**Mesocricetus auratus Anp32a, Acidic leucine-rich nuclear phosphoprotein 32 family member**

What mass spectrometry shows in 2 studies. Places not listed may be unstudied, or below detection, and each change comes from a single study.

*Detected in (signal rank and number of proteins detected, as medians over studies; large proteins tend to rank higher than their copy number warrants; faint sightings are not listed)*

- inferior colliculus | #700 of 5000 (1 study)
- BHK-21 cells | #3300 of 7000 (1 study)

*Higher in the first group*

- 4 °C cold exposure vs 37 °C — hamster BHK-21 fibroblast cells — 1.5× (n=4)